## XP_001929518.1 (peptidyl-prolyl cis-trans isomerase F, mitochondrial isoform X1), Sus scrofa

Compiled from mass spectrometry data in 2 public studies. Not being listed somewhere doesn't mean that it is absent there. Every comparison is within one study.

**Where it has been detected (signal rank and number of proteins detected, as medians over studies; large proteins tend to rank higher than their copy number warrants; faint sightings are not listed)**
heart; no. 530 of 1300 (2 studies, 520 to 530)
skeletal muscle; no. 910 of 1400 (1 study)

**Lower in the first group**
DMD exon 52 deletion vs wild type, younger than 1 week, in skeletal muscle of domestic pigs: 2.3-fold (n=4)